# Os03g0795500 protein (LOC_Os03g58130) in Oryza sativa

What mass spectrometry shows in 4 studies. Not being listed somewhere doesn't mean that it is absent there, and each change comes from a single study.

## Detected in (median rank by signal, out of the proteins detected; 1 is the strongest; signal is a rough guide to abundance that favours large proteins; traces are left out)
* cultured cells — #1000 of 1900 (1 study)
* leaf (Oryza sativa with Magnaporthe oryzae) — #1300 of 2300 (1 study)
* leaf — #2200 of 4500 (2 studies, 1000 to 3400)
* shoot (Oryza sativa with Rhizoctonia solani) — #2400 of 4300 (1 study)
* shoot — #2500 of 4300 (1 study)